NUCB1 – Uncharacterized protein in Cavia porcellus

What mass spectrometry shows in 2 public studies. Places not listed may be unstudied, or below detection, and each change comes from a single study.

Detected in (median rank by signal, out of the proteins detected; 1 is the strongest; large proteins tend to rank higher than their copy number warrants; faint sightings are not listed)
- sclera — no. 530 of 6100 (1 study)
- choroid — no. 590 of 6700 (1 study)
- retina — no. 710 of 6600 (1 study)
- cochlea — no. 830 of 1300 (1 study)